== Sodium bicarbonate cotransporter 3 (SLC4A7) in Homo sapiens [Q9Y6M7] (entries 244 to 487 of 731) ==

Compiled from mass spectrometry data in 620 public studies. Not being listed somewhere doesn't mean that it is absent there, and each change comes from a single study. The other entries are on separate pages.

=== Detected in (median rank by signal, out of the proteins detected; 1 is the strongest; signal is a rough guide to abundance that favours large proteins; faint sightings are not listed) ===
U2OS cells	rank 3600 of 7200 (8 studies, middle half 2900 to 3900)
RC-K8 cells	rank 3700 of 7800 (1 study)
iPSC-derived myoblasts	rank 3200 of 5700 (1 study)
MCF7 cells	rank 3700 of 7300 (12 studies, middle half 3200 to 4400)
K562 cells	rank 3900 of 8100 (5 studies, 1600 to 5600)
HFF cells infected with parasites (Toxoplasma gondii with Homo sapiens)	rank 2700 of 4000 (1 study)
Mast97 cells	rank 4000 of 8700 (1 study)
AMO-1 cells	rank 3100 of 5300 (1 study)
macrophages	rank 2700 of 3900 (1 study)
SH-SY5Y cells	rank 3700 of 7500 (11 studies, middle half 2700 to 5000)
articular chondrocytes	rank 3700 of 7200 (1 study)
H460 cells	rank 3000 of 4800 (2 studies, 1700 to 4200)
HPNE cells	rank 3000 of 4900 (1 study)
HFF-1 cells (Homo sapiens with Human betaherpesvirus 5)	rank 3100 of 5100 (1 study)
MAST109 cells	rank 4100 of 8700 (1 study)
Calu-3 cells (Homo sapiens with Severe acute respiratory syndrome coronavirus 2)	rank 3800 of 7400 (4 studies, 2400 to 4700)
BT40 cells	rank 3000 of 4600 (1 study)
coronary artery endothelial cells	rank 3000 of 4800 (1 study)
dermal fibroblasts	rank 3300 of 5700 (5 studies, 1900 to 4400)
SW620 cells	rank 3700 of 6800 (3 studies, 3300 to 4000)
mesangial cells	rank 3700 of 6800 (1 study)
SUM159PT cells	rank 3400 of 5600 (3 studies, 2000 to 3500)
intracellular in epithelial cells (Pseudomonas aeruginosa with Homo sapiens)	rank 2900 of 4200 (1 study)
T cells	rank 3000 of 4400 (3 studies, 2600 to 3100)
iPSC-derived neural cells	rank 4100 of 8300 (1 study)
AC16 cells	rank 3700 of 6500 (2 studies, 3300 to 4000)
HEK293 cells	rank 3800 of 6900 (20 studies, middle half 3200 to 5000)
H9 embryonic stem cells	rank 3100 of 4600 (1 study)
retinal pigment epithelium	rank 3900 of 7100 (1 study)
DU145 cells	rank 3600 of 6200 (2 studies, 3100 to 4100)
KM12L4a cells	rank 3500 of 5600 (1 study)
patient-derived tumoroids	rank 3800 of 6600 (1 study)
AC16 cells (Homo sapiens with Severe acute respiratory syndrome coronavirus 2)	rank 3100 of 4400 (1 study)
cholangiocytes	rank 4000 of 7500 (1 study)
HEL92.1.7 cells	rank 3500 of 5800 (1 study)
organotypic epidermis	rank 3800 of 6700 (1 study)
HFFF-TERT fibroblasts (Homo sapiens with Human betaherpesvirus 5)	rank 3900 of 7000 (2 studies, 3700 to 4100)
iPSC-derived endothelial cells	rank 3800 of 6700 (1 study)
MM6 cells	rank 3600 of 5900 (1 study)
OVCAR-8 cells	rank 3700 of 6000 (1 study)
Caco-2 cells (Homo sapiens with Severe acute respiratory syndrome coronavirus 2)	rank 3300 of 4900 (1 study)
Capan-2 cells	rank 3300 of 4900 (1 study)
lentoid bodies	rank 4400 of 8700 (1 study)
SKOV3-IP1 cells	rank 3800 of 6300 (1 study)
A549-hACE2 cells (Homo sapiens with Severe acute respiratory syndrome coronavirus 2)	rank 3900 of 6700 (1 study)
NT2-D1 cells	rank 3400 of 5000 (1 study)
QBI-293 cells	rank 4000 of 7000 (1 study)
SW480 cells	rank 4200 of 7400 (6 studies, 2900 to 6100)
MDA-MB-231-LM2 cells	rank 3600 of 5600 (1 study)
iPSC-derived astrocytes	rank 4000 of 6800 (3 studies, 2000 to 4000)
brain organoids (Homo sapiens with Oropouche virus)	rank 3500 of 5200 (1 study)
HL-60 cells	rank 3700 of 5700 (1 study)
KYSE-270 cells	rank 4500 of 8300 (1 study)
PLB-985 cells	rank 3800 of 5900 (1 study)
A549-hACE2 cells	rank 4100 of 6700 (1 study)
induced neurons	rank 4300 of 7600 (3 studies, 2900 to 6700)
KM12C cells	rank 4100 of 6800 (1 study)
MCF7 and T47D cells	rank 4300 of 7400 (1 study)
iPSC-derived neurons	rank 4300 of 7500 (4 studies, 3700 to 4600)
SD-1 cells	rank 3800 of 5700 (1 study)
SK-MEL-28 cells	rank 5200 of 11000 (1 study)
1321N1 cells	rank 5200 of 11000 (1 study)
liver sinusoidal endothelial cells	rank 4100 of 6800 (1 study)
U1 cells (Homo sapiens with Human immunodeficiency virus 1)	rank 4000 of 6400 (1 study)
293T cells	rank 4400 of 7600 (1 study)
cortical organoids	rank 3900 of 6100 (1 study)
LNCaP AI cells	rank 4200 of 6700 (1 study)
WM239A cells	rank 4300 of 7200 (1 study)
293T cells (Homo sapiens with Severe acute respiratory syndrome coronavirus 2)	rank 4400 of 7600 (1 study)
intestinal epithelial cell monolayers	rank 3800 of 5500 (1 study)
SK-MEL-2 cells	rank 4100 of 6600 (1 study)
SU.86.86 cells	rank 4600 of 7900 (1 study)
stem cell-derived cerebral organoids	rank 3800 of 5600 (1 study)
enteroids	rank 4100 of 6300 (1 study)
jejunal enterocytes	rank 4100 of 6200 (1 study)
Calu-3 cells	rank 4500 of 7400 (2 studies, 4400 to 4600)
SW1463 cells	rank 4900 of 8600 (1 study)
LS180 cells	rank 5500 of 11000 (1 study)
EGI-1 cells	rank 4000 of 5800 (1 study)
2-cell embryo	rank 4100 of 6100 (1 study)
KBM-7 cells	rank 4600 of 7500 (1 study)
tumor	rank 4200 of 6200 (1 study)
BE(2)-C cells	rank 4600 of 7400 (1 study)
OPM-2 cells	rank 4800 of 8100 (1 study)
pericytes	rank 4300 of 6500 (1 study)
pericytes (Homo sapiens with Severe acute respiratory syndrome coronavirus 2)	rank 4300 of 6500 (1 study)
pericytes (Homo sapiens with Human immunodeficiency virus 1 with Severe acute respiratory syndrome coronavirus 2)	rank 4400 of 6500 (1 study)
microglia	rank 4600 of 7200 (1 study)
T-REx-293 cells	rank 5100 of 8900 (1 study)
synovial membrane	rank 4600 of 7000 (1 study)
Merkel cell carcinoma xenograft tumor (Homo sapiens with Mus musculus)	rank 5800 of 11000 (1 study)
brain endothelial cells	rank 5200 of 8500 (1 study)
fibroblasts (Homo sapiens with human cytomegalovirus)	rank 4600 of 6600 (1 study)
blood outgrowth endothelial cells	rank 5200 of 8300 (1 study)
H441 cells	rank 5000 of 7600 (1 study)
SNU-C5 cells (Homo sapiens with Escherichia coli)	rank 5500 of 9100 (1 study)
lung endothelial cells	rank 5300 of 8500 (1 study)
SNU-C5 cells	rank 5100 of 8000 (1 study)
aortic endothelial cells	rank 5400 of 8600 (1 study)
colon organoids	rank 5100 of 7500 (1 study)
colorectal tumor	rank 5900 of 10000 (1 study)
liver endothelial cells	rank 5400 of 8400 (1 study)
kidney endothelial cells	rank 5500 of 8500 (1 study)
lymphoma cell lines	rank 6000 of 9100 (1 study)
Flp-In T-REx 293 cells	rank 5800 of 8300 (1 study)
iPSC-derived dopaminergic neurons	rank 6000 of 8800 (1 study)
head and neck squamous cell carcinoma tumor	rank 6200 of 9200 (1 study)

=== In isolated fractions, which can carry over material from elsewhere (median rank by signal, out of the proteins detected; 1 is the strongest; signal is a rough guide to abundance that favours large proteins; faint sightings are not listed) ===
HF-TERT fibroblasts, cell surface (Homo sapiens with human cytomegalovirus)	rank 16 of 1700 (1 study)
KOPN-8 cells, cell surface	rank 20 of 2100 (1 study)
SEM cells, cell surface	rank 25 of 2400 (1 study)
MIA PaCa-2 cells, cell surface	rank 19 of 1300 (1 study)
PANC-1 cells, cell surface	rank 21 of 1400 (1 study)
pancreatic stellate cells, cell surface	rank 24 of 1800 (1 study)
RS4;11 cells, cell surface	rank 30 of 2600 (1 study)
B-ALL cell lines, cell surface	rank 21 of 750 (1 study)
BEL-1 cells, cell surface	rank 38 of 2300 (1 study)
SUP-B15 cells, cell surface	rank 41 of 2300 (1 study)
REH cells, cell surface	rank 42 of 2300 (1 study)
BV-173 cells, cell surface	rank 51 of 2500 (1 study)
ARH-77 cells, cell surface	rank 89 of 2500 (1 study)
EBV B lymphoblastoid cells, cell surface	rank 96 of 2700 (1 study)
TOM-1 cells, cell surface	rank 91 of 2300 (1 study)
B cells, cell surface (Homo sapiens with Human gammaherpesvirus 4)	rank 43 of 410 (1 study)
myeloma cell lines, cell surface	rank 63 of 850 (1 study)
SH-SY5Y cells, cell surface	rank 110 of 2300 (1 study)
PANC-1 cells, extracellular vesicles	rank 150 of 2500 (1 study)
plasma cells, cell surface	rank 220 of 3500 (1 study)
CD4+ T cells, cell surface	rank 77 of 420 (1 study)
HFFF-TERT fibroblasts, cell surface	rank 170 of 1900 (2 studies, 120 to 220)
AMO-1 cells, cell surface	rank 210 of 2600 (3 studies, 150 to 220)
OVCAR-8 cells, cell surface	rank 150 of 1300 (1 study)
B cells, cell surface	rank 84 of 380 (1 study)
Jurkat cells, extracellular vesicles	rank 320 of 4600 (1 study)
T128 cells, cell surface	rank 260 of 2800 (1 study)
PNT2 cells, membranes	rank 270 of 3000 (1 study)
L363 cells, cell surface	rank 290 of 3000 (1 study)
Ewing sarcoma xenograft tumors, plasma membrane (Homo sapiens with Mus musculus)	rank 230 of 1800 (1 study)
CD14+ monocytes, cell surface	rank 120 of 500 (1 study)
Huh7 cells, cytoplasm	rank 490 of 5700 (1 study)
HaCaT cells, cell surface	rank 220 of 1100 (1 study)
A3.01 cells, extracellular vesicles	rank 190 of 770 (1 study)
RPMI 8226 cells, cell surface	rank 380 of 2900 (2 studies, 290 to 460)
IMR-5 cells, plasma membrane	rank 550 of 4500 (1 study)
PANC-1 cells, culture medium	rank 340 of 1600 (1 study)
PC-3 cells, extracellular vesicles	rank 280 of 1000 (1 study)
lung adenocarcinoma cell lines, membranes	rank 450 of 2200 (1 study)
A549 cells, early endosomes (Homo sapiens with Influenza A virus)	rank 830 of 7400 (1 study)
Jurkat cells, SMA-resistant membranes	rank 380 of 1500 (1 study)
retina, RIPA buffer extract	rank 680 of 4600 (1 study)
NBL-S cells, plasma membrane	rank 700 of 4800 (1 study)
HEK293T cells, extracellular vesicles	rank 590 of 3400 (2 studies, 560 to 610)
trophectoderm stem cells, extracellular vesicles	rank 510 of 2300 (1 study)
NB-EBC1 cells, plasma membrane	rank 850 of 5000 (1 study)
iPSC-derived astrocytes, extracellular vesicles	rank 640 of 2700 (1 study)
N/TERT keratinocytes, cell surface	rank 660 of 2800 (1 study)
myoblasts, membranes	rank 690 of 3000 (1 study)
MRC-5 cells, membranes	rank 680 of 2800 (1 study)
MM.1S cells, cell surface	rank 720 of 2900 (1 study)
SH-SY5Y cells, plasma membrane	rank 920 of 4600 (1 study)
glioblastoma cells, mitochondria-associated membranes	rank 1200 of 7500 (1 study)
A549 cells, late endosomes (Homo sapiens with Influenza A virus)	rank 1200 of 7200 (1 study)
HEK293 cells, mitochondria	rank 840 of 3400 (3 studies, 540 to 1700)
PC-3 cells, membranes	rank 980 of 4600 (1 study)
NLF cells, plasma membrane	rank 1000 of 4300 (1 study)
neuroblastoma xenograft, plasma membrane	rank 910 of 3300 (1 study)
SK-N-BE(2)-C cells, plasma membrane	rank 1200 of 4900 (1 study)
HEK293T cells, REEP5-positive ER membrane vesicles	rank 1000 of 3700 (1 study)
HCT116 cells, membranes	rank 1100 of 3800 (1 study)
SK-N-AS cells, plasma membrane	rank 1200 of 4400 (1 study)
engineered vascular tissue, soluble extract	rank 2100 of 8100 (1 study)
fibroblasts, organelles (Homo sapiens with Murine respirovirus)	rank 1900 of 6700 (1 study)
fibroblasts, organelles	rank 1900 of 6700 (1 study)

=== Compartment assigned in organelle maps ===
plasma membrane	U2OS cells, HFFF2 cells, fibroblasts, HCC827 cells, NCI-H322 cells, U251 cells, HEK293 cells

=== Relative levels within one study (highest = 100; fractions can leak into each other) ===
biliary tract cancer cell lines 100, central nervous system cancer cell lines 88, endometrium cancer cell lines 71, thyroid cancer cells 69, down to haematopoietic and lymphoid cancer cell lines 29
BT-549 cells 100, SK-BR-3 cells 41, LCC2 cells 35, HCC70 cells 33, down to HCC1187 cells 22
HCC1143 cells 100, HCC38 cells 66, HCC1419 cells 58, CAL-51 cells 45, down to SUM149PT cells 39
BT-549 cells 100, SUM185PE cells 45, MDA-MB-468 cells 44, HCC1599 cells 35, down to MDA-MB-231 cells 32
hepatic stellate cells 100, liver sinusoidal endothelial cells 34, Kupffer cells 6
SEM cells cell surface 100, KOPN-8 cells cell surface 80, REH cells cell surface 74, SUP-B15 cells cell surface 59, down to EBV B lymphoblastoid cells cell surface 25
RS4;11 cells 100, MM6 cells 55, HEL92.1.7 cells 52, HL-60 cells 48, down to KG-1a cells 8
A375 cells 100, RPMI-7951 cells 54, G-361 cells 52, SK-MEL-3 cells 46, down to SH-4 cells 25
COR-L24 cells 100, KYSE-270 cells 56, SU.86.86 cells 47
PNT2 cells membranes 100, SK-BR-3 cells membranes 30, Caco-2 cells membranes 20
fractions of trophectoderm stem cells: extracellular vesicles 100, nanovesicles 10, whole 5
Jurkat cells 100, HEK293T cells 52, CAL-33 cells 44, SK-N-AS cells 31
RPE1 cells 100, HEK293T cells 32, HCT116 cells 32, U2OS cells 30
HLE cells 100, HLF cells 95, PLC/PRF/5 cells 37, Huh7 cells 35, down to HuH-6 cells 9
NCI-H1975 cells 100, BLM cells 96, LPS141 cells 90, SK-MEL-2 cells 67, down to K562 cells 20
PANC-1 cells 100, HPAC cells 91, MIA PaCa-2 cells 56, SW1990 cells 11, down to Panc 10.05 cells 1
GAMG cells 100, A549 cells 77, LNCaP cells 50, Jurkat cells 49, down to K562 cells 9
HLE cells 100, HLF cells 95, PLC/PRF/5 cells 37, Huh7 cells 35, down to Huh-6 cells 9
astrocytes membranes 100, GIN28 cells membranes 82, GIN8 cells membranes 64, GIN31 cells membranes 34
fractions of HEK293T cells: REEP5-positive ER membrane vesicles 100, microsomes 58, whole 31
fractions of HEK293T cells: SEC61b-positive ER membrane vesicles 100, microsomes 55, whole 40
fractions of MDA-MB-231 cells: motile vesicles 100, large extracellular vesicles 71, small extracellular vesicles 59, blebbisomes 43

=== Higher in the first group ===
thalidomide-degrader-resistant vs parental, in human A1847 ovarian cancer cells: 2.2-fold (n=4)
CR-1-31-B (10 nM, 36 h) vs DMSO, in human A375 melanoma cells: 1.5-fold (n=4)
3D culture vs 2D adherent culture, control shGFP cells, in human A673 Ewing sarcoma cells: 1.6-fold (n=3)
doxycycline-induced EWSR1-FLI1 knockdown vs untreated, in human A673 Ewing sarcoma cells with doxycycline-inducible EWSR1-FLI1 shRNA: 1.8-fold (n=3)
EBV infection (7 days) vs uninfected, in primary B cells isolated from human peripheral blood and cultured: 1.8-fold (n=3)
EBV infection (14 days) vs uninfected, in primary B cells isolated from human peripheral blood and cultured: 1.4-fold (n=3)
EBV infection (28 days) vs uninfected, in primary B cells isolated from human peripheral blood and cultured: 2.4-fold (n=3)
triple-negative breast tumor vs matched adjacent non-tumor tissue, in surgically resected breast tissue from patients with triple-negative breast cancer: 1.7-fold (n=9)
BT-549 triple-negative breast cancer cells vs non-tumorigenic MCF-10A cells, in human BT-549 breast cancer cells vs human MCF-10A breast epithelial cells: 6.2-fold (n=9)
doxycycline-induced anti-PRSS35 shRNA vs anti-PRSS35 shRNA without doxycycline (DMSO), in extracellular matrix purified from cultured human dermal fibroblasts with inducible shRNA, treated with sorbitol: 2.6-fold (n=3)
orthochromatic stage vs polychromatophilic stage, in FACS-sorted erythroid cells from in vitro differentiation of human CD34+ hematopoietic stem and progenitor cells: 19-fold (n=4)
MG132 vs DMSO in complete medium, in human HEK293T cells: 3.1-fold (n=4)
MG132 vs DMSO in cysteine-free medium, in human HEK293T cells: 2.7-fold (n=4)
PNPLA3-I148M vs wild-type PNPLA3, in human Hep3B hepatoma cells with endogenous PNPLA3 (HiBiT-tagged): 1.5-fold (n=8)
PNPLA3-I148M vs wild-type PNPLA3, both treated with oleic acid for 16 h, in human Hep3B hepatoma cells with endogenous PNPLA3 (HiBiT-tagged): 1.4-fold (n=8)
HNF4A DNA-binding domain deletion vs wild type, at day 16, in immature hepatocytes (day 16 of differentiation) derived from human embryonic stem cells: 2.9-fold (n=4)
follistatin vs untreated, in human embryonic stem cell-derived skeletal muscle myotubes (GENEA016 line) differentiated in culture: 1.7-fold (n=3)
HCMV infection (72 h) vs mock, in wild-type cells, in human HFF-1 foreskin fibroblasts: 1.6-fold (n=4)
NCGC-6782 (1 µM, 24 h) vs DMSO, in human HT-1080 cells: 1.5-fold (n=4)
PSTK knockout vs wild type, both treated with BSO, in human HT-1080 cells: 1.6-fold (n=5)
day 5 vs day 0 of doxycycline-induced NGN3 differentiation, in human NGN3-inducible iPSC-derived neurons (NGN3m line) differentiated in culture: 1.5-fold (n=3)
day 5 vs day 3 of doxycycline-induced NGN3 differentiation, in human NGN3-inducible iPSC-derived neurons (NGN3m line) differentiated in culture: 1.7-fold (n=3)
basal-out suspension culture vs Matrigel culture, both in differentiation medium for 6 days, in human jejunal enteroids derived from adult stem cells: 5-fold (n=4)
differentiation day 3 (72 h) vs proliferating myoblasts (day -1), in immortalized human KM155C25 skeletal muscle satellite cells: 1.7-fold (n=3)
differentiation day 4 (96 h) vs proliferating myoblasts (day -1), in immortalized human KM155C25 skeletal muscle satellite cells: 1.9-fold (n=3)
LNCaP prostate cancer cells vs benign RWPE-1 cells, both in MEM, in human LNCaP prostate cancer cells vs human RWPE-1 benign prostate epithelial cells: 2.7-fold (n=3)
TGF-β1 vs untreated, in human LX-2 hepatic stellate cell line lysates: 2.8-fold (n=6)
doxycycline-induced expanded PABPN1 (Ala16) vs vehicle, in cytosolic fraction of human MB135 myoblasts with inducible PABPN1 Ala16: 1.7-fold (n=3)
FGF2 (24 h) vs control, in human MCF-7 breast cancer cells: 9.5-fold (n=3)
FGF4 (24 h) vs control, in human MCF-7 breast cancer cells: 7.9-fold (n=3)
long-term estrogen-deprived (LTED) vs parental, both serum-starved and unstimulated, in human MCF7 breast cancer cells: 1.7-fold (n=3)
tamoxifen-resistant (TAMR) vs parental, both serum-starved and unstimulated, in human MCF7 breast cancer cells: 1.7-fold (n=3)
JWJ-01-306 (5 days) vs DMSO, in human pancreatic ductal adenocarcinoma cells: 1.9-fold (n=3)
PC3 prostate cancer cells vs benign RWPE-1 cells, both in MEM, in human PC3 prostate cancer cells vs human RWPE-1 benign prostate epithelial cells: 4.7-fold (n=3)
compound T (48 h) vs DMSO, in human PC3 cells: 1.6-fold (n=3)
miR-143 mimic vs scrambled control miRNA, in primary human retinal endothelial cells: 2.6-fold (n=4)
12 h after enzymatic dissociation vs undissociated monolayer, in human induced pluripotent stem cell-derived retinal pigment epithelium monolayers: 3.3-fold (n=3)
48 h after enzymatic dissociation vs undissociated monolayer, in human induced pluripotent stem cell-derived retinal pigment epithelium monolayers: 2.2-fold (n=3)
vemurafenib-resistant vs vemurafenib-sensitive parental cells, in human RKO colon carcinoma cells: 1.5-fold (n=7)
retinoic acid in 10% FBS for 6 days vs undifferentiated, in human SH-SY5Y neuroblastoma cells: 3.1-fold (n=3)
retinoic acid then retinoic acid plus TPA in 10% FBS for 6 days vs undifferentiated, in human SH-SY5Y neuroblastoma cells: 4.4-fold (n=3)
retinoic acid in 3% FBS for 6 days vs undifferentiated, in human SH-SY5Y neuroblastoma cells: 2.3-fold (n=3)
retinoic acid then retinoic acid plus TPA in 3% FBS for 6 days vs undifferentiated, in human SH-SY5Y neuroblastoma cells: 3.8-fold (n=3)
MPP8 knockout vs non-targeting control, in human SK-N-BE2 neuroblastoma cells expressing Cas9: quantified only in MPP8 knockout (n=3)
acidic pH 6.4 vs pH 7.4, both in hypoxia, in human SW1222 colorectal cancer cells: 1.9-fold (n=3)
SW620 vs SW480 cells, in human SW620 colorectal adenocarcinoma cells vs human SW480 colorectal adenocarcinoma cells: 1.4-fold (n=3)
chloroquine vs untreated, in small extracellular vesicles from human triple-negative breast cancer cells: 1.3-fold (n=3)

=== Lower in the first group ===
ZDHHC9 knockdown vs control shRNA, in human 143B osteosarcoma cells: 1.9-fold (n=3)
auranofin vs untreated control, in human A375 melanoma cells: 2.4-fold (n=3)